## rps26 40S ribosomal protein S26, Xenopus tropicalis [Q6DDC9]

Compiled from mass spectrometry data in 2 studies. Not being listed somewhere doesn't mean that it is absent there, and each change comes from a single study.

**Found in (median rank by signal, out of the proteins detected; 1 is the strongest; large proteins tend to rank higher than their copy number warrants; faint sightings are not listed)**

* embryo; rank 540 of 1900 (1 study)
* toe tip; rank 820 of 2300 (1 study)
* back skin; rank 920 of 2100 (1 study)
* toe tip with claw; rank 1400 of 2100 (1 study)

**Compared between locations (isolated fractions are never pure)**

* clawed inner toe tips vs back skin — Xenopus tropicalis — 2.2x lower (n=3)